Title: XP_017288577.1 (histone H1-like), Kryptolebias marmoratus

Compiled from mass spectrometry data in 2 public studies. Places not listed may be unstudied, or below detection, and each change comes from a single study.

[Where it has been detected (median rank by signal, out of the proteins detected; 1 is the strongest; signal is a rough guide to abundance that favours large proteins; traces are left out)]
- forebrain; rank 140 of 1200 (1 study)
- gonad; rank 180 of 370 (1 study)
- brain; rank 400 of 810 (1 study)
- liver; rank 460 of 800 (1 study)